== Translocon subunit (orf19.6828.1) in Candida albicans ==

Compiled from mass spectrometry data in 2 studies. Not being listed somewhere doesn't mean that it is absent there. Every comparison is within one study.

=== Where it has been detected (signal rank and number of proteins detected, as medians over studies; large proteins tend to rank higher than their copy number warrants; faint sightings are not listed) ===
* cultured cells; #910 of 3300 (1 study)
* bone marrow-derived macrophages (Mus musculus with Candida albicans); #3000 of 9300 (1 study)

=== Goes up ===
* Candida albicans SC5314 cells | Lee medium vs YNB minimal medium | 2.4x (n=4)
* Candida albicans SC5314 cells | Spider medium vs YNB minimal medium | 2.4x (n=4)